**histone H2A type 1-A (H2AC1) in Sus scrofa**

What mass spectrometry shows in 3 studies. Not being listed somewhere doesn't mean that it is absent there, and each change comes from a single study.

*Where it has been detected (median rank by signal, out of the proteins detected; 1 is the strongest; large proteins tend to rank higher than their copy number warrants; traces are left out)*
heart	#250 of 1400 (1 study)
airway leukocytes	#900 of 2400 (1 study)
lung	#1300 of 2400 (1 study)

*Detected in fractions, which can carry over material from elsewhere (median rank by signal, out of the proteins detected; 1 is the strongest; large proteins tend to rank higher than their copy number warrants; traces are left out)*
seminal plasma, extracellular vesicles	#310 of 1700 (1 study)